## LMF1 – Lipase maturation factor 1 in Homo sapiens

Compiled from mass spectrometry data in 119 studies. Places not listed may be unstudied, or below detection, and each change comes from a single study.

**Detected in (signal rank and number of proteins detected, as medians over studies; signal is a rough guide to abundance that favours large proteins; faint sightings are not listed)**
- bone marrow plasma cells — rank 720 of 3900 (1 study)
- cerebral organoids — rank 980 of 5100 (4 studies, 270 to 3500)
- 2102Ep cells — rank 870 of 3200 (1 study)
- thoracic aorta — rank 1400 of 6800 (1 study)
- SKOV3-IP1 cells — rank 1400 of 6300 (1 study)
- ovarian tumor — rank 1500 of 7300 (1 study)
- temporal artery — rank 1200 of 4200 (1 study)
- BT-20 cells — rank 1200 of 4000 (1 study)
- naive T cells — rank 1400 of 5400 (1 study)
- kidney organoids — rank 1300 of 4200 (1 study)
- exocrine pancreas — rank 1600 of 5800 (2 studies, 1300 to 1900)
- memory T cells — rank 1600 of 5500 (1 study)
- enteroids — rank 1800 of 6300 (1 study)
- embryoid bodies — rank 1600 of 4700 (1 study)
- HCC1937 cells — rank 1800 of 4100 (1 study)
- occipital artery — rank 1900 of 4200 (1 study)
- neutrophils — rank 2100 of 5000 (1 study)
- subcutaneous adipose tissue — rank 2000 of 3900 (1 study)
- skin tumor — rank 2600 of 6500 (1 study)
- foreskin fibroblasts — rank 2000 of 3900 (2 studies, 1200 to 2900)
- colorectal cancer organoids — rank 2600 of 6400 (1 study)
- cultured adipocytes — rank 2600 of 6000 (1 study)
- U-87 MG cells — rank 1700 of 2500 (1 study)
- PC-3 cells — rank 3200 of 8300 (2 studies, 1100 to 5300)
- intestinal epithelial cell monolayers — rank 2700 of 5500 (1 study)
- OV231 cells — rank 3100 of 7200 (1 study)
- adrenal gland — rank 3000 of 6900 (2 studies, 2000 to 4000)
- hepatocytes — rank 2500 of 4800 (4 studies, 2000 to 3000)
- primary hepatocytes — rank 2700 of 5400 (2 studies, 2600 to 2800)
- MDA-MB-415 cells — rank 2400 of 4000 (1 study)
- iPSC-derived neurons — rank 3500 of 8100 (3 studies, 3000 to 5500)
- iPSC-derived macrophages — rank 3700 of 9100 (1 study)
- iPSC-derived endothelial cells — rank 3300 of 6700 (1 study)
- organotypic epidermis — rank 3300 of 6700 (1 study)
- hepatocyte spheroids — rank 2500 of 3700 (1 study)
- cortical organoids — rank 3200 of 6100 (1 study)
- bile duct — rank 2800 of 4600 (1 study)
- liver — rank 3000 of 4900 (7 studies, 2700 to 4600)
- pancreatic islets — rank 3600 of 6900 (1 study)
- nasal mucosa — rank 2800 of 4000 (1 study)
- liver spheroids — rank 3400 of 5900 (1 study)
- iPSC-derived cortical neurons — rank 3000 of 4600 (1 study)
- hepatic stellate cells — rank 3600 of 6400 (1 study)
- iPSC-derived microglia — rank 3600 of 6500 (1 study)
- peripheral blood mononuclear cells — rank 3700 of 6600 (1 study)
- PEO1 cells — rank 3600 of 6300 (1 study)
- colon organoids — rank 3900 of 7500 (1 study)
- dermal fibroblasts — rank 3500 of 5800 (3 studies, 3400 to 4000)
- pancreas — rank 3700 of 6300 (2 studies, 3100 to 4200)
- OVCAR-3 cells — rank 4000 of 7300 (1 study)
- A549 cells — rank 4000 of 7200 (3 studies, 1300 to 5100)
- skin fibroblasts — rank 3700 of 5700 (3 studies, 2400 to 4800)
- substantia nigra — rank 3500 of 5200 (1 study)
- HEK293T cells — rank 3900 of 6300 (2 studies, 3600 to 4200)
- LGG275 astrocytoma cells — rank 3700 of 5300 (1 study)
- kidney — rank 4100 of 6400 (1 study)
- osteoblasts — rank 4400 of 7100 (1 study)
- synovial fibroblasts — rank 4000 of 6000 (1 study)
- exocrine pancreas parenchyma — rank 4000 of 5900 (1 study)
- bone marrow mesenchymal stromal cells — rank 4000 of 5800 (1 study)
- induced hepatocytes — rank 4100 of 5900 (1 study)
- jejunal enteroids — rank 4500 of 6700 (1 study)
- pancreatic cancer cells — rank 4600 of 7000 (2 studies, 4200 to 5000)
- Huh7 cells — rank 5100 of 8600 (2 studies, 4700 to 5500)
- PANC-1 cells — rank 5100 of 8200 (2 studies, 4900 to 5400)
- valve interstitial cells — rank 5000 of 7600 (1 study)
- iPSC-derived cardiomyocytes — rank 5400 of 8800 (2 studies, 4500 to 6300)
- articular chondrocytes — rank 4900 of 7200 (1 study)
- MCF7 cells — rank 5300 of 7600 (3 studies, 1100 to 5400)
- blood outgrowth endothelial cells — rank 5600 of 8300 (1 study)
- TT cells — rank 5600 of 8100 (1 study)
- lentoid bodies — rank 5800 of 8700 (1 study)
- kidney endothelial cells — rank 5800 of 8500 (1 study)
- cardiac endothelial cells — rank 5800 of 8400 (1 study)
- IMR-90 cells — rank 5900 of 8500 (1 study)

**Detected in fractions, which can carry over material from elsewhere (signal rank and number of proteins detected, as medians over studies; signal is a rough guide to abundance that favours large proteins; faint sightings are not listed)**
- retinal pigment epithelium, mitochondria-enriched fraction — rank 980 of 4100 (1 study)

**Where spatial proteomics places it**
- endoplasmic reticulum — liver, SGBS adipocytes, iNeurons

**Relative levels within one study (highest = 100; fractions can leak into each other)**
- HCC1569 cells 100, HCC1937 cells 75, MCF7 cells 71, BT-549 cells 69, down to SK-BR-3 cells 48
- HCC1419 cells 100, MCF7 cells 56, HCC1143 cells 51, T47D cells 41, down to SUM149PT cells 16
- hepatocytes 100, hepatic stellate cells 28, Kupffer cells 6, liver sinusoidal endothelial cells 3
- COG-LL-332h cells 100, CCRF-CEM cells 85, COG-LL-394h cells 83, MOLT-4 cells 73, down to MHH-CALL-2 cells 13
- iPSC-derived endothelial cells 100, induced pluripotent stem cells 21, HUVEC 9

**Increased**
- 3D culture vs 2D adherent culture, control shGFP cells — human A673 Ewing sarcoma cells — 1.5-fold (n=3)
- cortical organoids (IDMA medium) vs undifferentiated iPSCs — 10-week cortical organoids differentiated from human induced pluripotent stem cells vs human induced pluripotent stem cells (UCLiOO017-A-1 line) — quantified only in IDMA organoid (n=3)
- HSV-1 infection 36 h vs 0 h — human gingival fibroblasts cultured in vitro — 1.6-fold (n=3)
- HSV-1 infection 48 h vs 0 h — human gingival fibroblasts cultured in vitro — 1.7-fold (n=3)
- HSV-1 infection 72 h vs 0 h — human gingival fibroblasts cultured in vitro — 2-fold (n=3)
- gefitinib-resistant HCC827/GR vs parental HCC827 — human HCC827 lung adenocarcinoma cells — quantified only in GR resistant (n=3)
- MERS-CoV infection (24 h) vs mock — human Huh7 hepatoma cells — 1.4-fold (n=3)
- replicative senescent vs proliferative, both ATP-supplemented — NP-40-insoluble fraction of human IMR90 lung fibroblasts — 1.6-fold (n=4)
- replicative senescent vs proliferative — NP-40-soluble fraction of human IMR90 lung fibroblasts — 1.6-fold (n=4)
- replicative senescent vs proliferative, both ATP-supplemented — NP-40-soluble fraction of human IMR90 lung fibroblasts — 1.7-fold (n=4)
- replicative senescent vs proliferative — total lysate of human IMR90 lung fibroblasts — 1.6-fold (n=4)
- Inflachromene (5 days) vs untreated — proliferative early-passage human IMR90 lung fibroblasts — 1.7-fold (n=3)
- serum starvation (0.01% FBS, 1 day) vs complete medium — proliferative early-passage human IMR90 lung fibroblasts — 1.7-fold (n=3)
- induced hepatocytes vs iPSCs, both control — induced hepatocytes differentiated from human iPSCs in culture vs human induced pluripotent stem cells — quantified only in iHep control (n=5)
- day 7 of neuronal induction vs undifferentiated iPSCs — human iPSC-derived cells carrying doxycycline-inducible NGN2, cultured feeder-free — 7.7-fold (n=3)
- day 14 of neuronal induction vs undifferentiated iPSCs — human iPSC-derived cells carrying doxycycline-inducible NGN2, cultured feeder-free — 11-fold (n=3)
- day 60 vs day 5 of maturation, cTnC D65A mutant — human iPSC-derived cardiomyocytes — 4.4-fold (n=3)
- iPSC-derived endothelial cells (day 21) vs undifferentiated iPSCs — human iPSC-derived endothelial cells vs human induced pluripotent stem cells — 5-fold (n=3)
- day 17 of differentiation vs day 0 — human induced pluripotent stem cells differentiated into keratinocytes in culture — 2.2-fold (n=5)
- day 3 of neuronal differentiation vs undifferentiated iPSCs — human KOLF2.1J iPSCs differentiated into neurons in culture — 1.6-fold (n=5)
- day 7 of neuronal differentiation vs undifferentiated iPSCs — human KOLF2.1J iPSCs differentiated into neurons in culture — 3.5-fold (n=5)
- day 10 of neuronal differentiation vs undifferentiated iPSCs — human KOLF2.1J iPSCs differentiated into neurons in culture — 3.3-fold (n=5)
- day 14 of neuronal differentiation vs undifferentiated iPSCs — human KOLF2.1J iPSCs differentiated into neurons in culture — 4.1-fold (n=5); this study has 2 more such comparisons
- day 4 of differentiation vs day 0 iPSCs — human Ff-I01 iPSCs differentiated into hepatocyte-like cells in 2D culture — 2.8-fold (n=2)
- day 7 of differentiation vs day 0 iPSCs — human Ff-I01 iPSCs differentiated into hepatocyte-like cells in 2D culture — 2.8-fold (n=3)
- day 9 of differentiation vs day 0 iPSCs — human Ff-I01 iPSCs differentiated into hepatocyte-like cells in 2D culture — 3.2-fold (n=3)
- day 11 of differentiation vs day 0 iPSCs — human Ff-I01 iPSCs differentiated into hepatocyte-like cells in 2D culture — 4.7-fold (n=3); this study has 3 more such comparisons
- 10 nM R1881 vs ethanol vehicle — human LNCaP cells grown in charcoal-stripped serum medium — quantified only in R1881 (n=3)
- long-term estrogen deprivation vs parental regular medium — human MCF7 breast cancer cells — 2.3-fold (n=3)
- IFN-γ (48 h) vs no IFN-γ, both with PTP4A1 siRNA — human NCI-H1944 lung adenocarcinoma cells — 1.3-fold (n=3)
- DOT1L inhibitor plus EZH2 inhibitor vs DMSO — human OCI-Ly18 diffuse large B cell lymphoma cells — 1.9-fold (n=4)
- DOT1L inhibitor plus EZH2 inhibitor vs DMSO — human OCI-Ly8 diffuse large B cell lymphoma cells — 2.1-fold (n=4)
- RMC-7977 (168 h) vs DMSO — human PANC-1 pancreatic cancer cells — 1.6-fold (n=3)
- differentiation for 10 days vs undifferentiated, wild type — human SH-SY5Y neuroblastoma cells — 2.3-fold (n=3)
- MPP8 knockout vs non-targeting control — human SK-N-BE2 neuroblastoma cells expressing Cas9 — quantified only in MPP8 knockout (n=3)

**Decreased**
- neoplastic parenchyma vs histologically healthy acinar parenchyma — microdissected parenchymal regions of pancreas from pancreatic ductal adenocarcinoma patients — 4.2-fold (n=9)
- invasive carcinoma vs FOXJ1-negative epithelium — laser-microdissected epithelial cells from human fallopian tube lesions and high-grade serous carcinoma — 1.9-fold (n=6)
- iPSC 201B7 vs parental dermal fibroblasts — human induced pluripotent stem cells 201B7 vs human dermal fibroblasts HDF1388 in culture — 55-fold (n=3)
- hepatocellular carcinoma tumor vs adjacent non-tumor tissue — liver tissue from patients with hepatocellular carcinoma — 2.1-fold (n=124)
- lymphocyte-rich hepatocellular carcinoma vs adjacent normal tissue — formalin-fixed paraffin-embedded liver tissue from patients with hepatocellular carcinoma — 1.6-fold (n=13)
- M1 polarization (LPS + IFN-gamma) vs M2 polarization (IL-4 + IL-13) — in vitro polarized macrophages derived from blood monocytes of healthy donors — quantified only in M2 macrophages (n=3)
- signet ring carcinoma cells vs non-cancerous epithelial cells — laser-microdissected cells from formalin-fixed prostate tissue of a patient with signet ring cell carcinoma — 6.6-fold (n=3)
- JNJ-64619178 plus indisulam (96 h) vs DMSO — human PSN1 pancreatic cancer cells — 2.3-fold (n=8)
- CDS2 knockout vs control sgRNA — human SK-MEL-2 melanoma cells — 2.4-fold (n=4)

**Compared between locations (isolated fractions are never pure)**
- embryonal carcinoma cells vs foreskin fibroblasts — Homo sapiens — 1.8-fold higher (n=3)
- density fraction 4 (endo-lysosomal-enriched EVs) vs fraction 1 (plasma membrane-enriched EVs) — extracellular vesicles isolated by density gradient from postmortem brain tissue of individuals with Alzheimer's disease — 2.4-fold higher (n=8)
- density fraction 7 (mitochondria-enriched EVs) vs fraction 4 (endo-lysosomal-enriched EVs) — extracellular vesicles isolated by density gradient from postmortem brain tissue of individuals with Alzheimer's disease — 1.7-fold higher (n=8)
- membrane/organelle fraction vs cytosol, resting cells — Homo sapiens CD4+ T cells — 9.2-fold higher (n=3)
- isolated cerebral vessels vs bulk cortical tissue — cortical brain tissue of healthy adult humans — 9-fold higher (n=4)
- embryonic stem cells vs foreskin fibroblasts — Homo sapiens — 1.6-fold higher (n=3)
- hepatic stellate cells vs hepatocytes — Homo sapiens — 3.3-fold lower (n=3)
- liver sinusoidal endothelial cells vs hepatocytes — Homo sapiens — 38-fold lower (n=3)
- ductal organoids vs exocrine tissue — Homo sapiens — 7.2-fold lower (n=2)
- islets vs exocrine tissue, non-pregnant — Homo sapiens — 2.4-fold lower (n=6)

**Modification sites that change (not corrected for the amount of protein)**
- S29 phosphorylation (Q96S06): 10% serum (10 min) vs untreated — human cardiac myocytes (HCM) in culture — 9-fold higher (n=4)
- T20 phosphorylation (Q96S06): 10% serum (10 min) vs untreated — human ML-1 cells — 33-fold higher (n=4)